Title: ABC transporter domain-containing protein (CTHT_0041040) in Chaetomium thermophilum

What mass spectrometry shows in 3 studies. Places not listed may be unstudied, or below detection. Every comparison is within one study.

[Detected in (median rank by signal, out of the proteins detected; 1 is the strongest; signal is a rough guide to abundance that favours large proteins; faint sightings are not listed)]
  mycelium: rank 910 of 3700 (1 study)
  cultured cells: rank 1500 of 5000 (1 study)

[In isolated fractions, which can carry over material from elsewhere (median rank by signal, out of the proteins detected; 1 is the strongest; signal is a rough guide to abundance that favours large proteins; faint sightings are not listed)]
  cultured cells, high-molecular-weight SEC fractions: rank 320 of 3000 (1 study)